# Troponin C, skeletal muscle (TNNC2), Gallus gallus

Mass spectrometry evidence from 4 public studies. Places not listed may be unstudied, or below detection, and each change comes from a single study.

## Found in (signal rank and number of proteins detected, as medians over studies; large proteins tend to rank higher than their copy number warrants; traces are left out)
breast muscle — rank 38 of 840 (2 studies, 37 to 40)
skeletal muscle — rank 670 of 1000 (1 study)

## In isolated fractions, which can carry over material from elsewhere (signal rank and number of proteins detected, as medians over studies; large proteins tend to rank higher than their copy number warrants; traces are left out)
pectoralis major muscle, sarcoplasmic reticulum — rank 240 of 1700 (1 study)